Ms4a4c (MS4A4C protein), Mus musculus

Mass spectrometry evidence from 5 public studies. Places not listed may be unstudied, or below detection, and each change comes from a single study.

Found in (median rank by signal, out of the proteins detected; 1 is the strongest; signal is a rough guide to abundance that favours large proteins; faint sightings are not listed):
- bone marrow monocytes; #1300 of 4100 (1 study)
- bone marrow-derived macrophages; #3100 of 6400 (2 studies, 2600 to 3600)
- bone marrow inflammatory monocytes; #4300 of 6700 (1 study)

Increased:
- bone marrow-derived macrophages differentiated in vitro with M-CSF from C57BL/6J mice | LPS (10 ng/ml, 24 h) vs untreated | 13× (n=4)
- macrophages differentiated in culture from mouse Hoxb8 progenitors with M-CSF | poly(I:C) (10 µg/ml, 24 h) vs untrained | quantified only in poly(I:C) (n=4)

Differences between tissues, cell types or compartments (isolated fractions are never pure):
- Mus musculus bone marrow monocytes | CD11b-high vs CD11b-low precursors, both from control mice | 2.5× higher (n=4)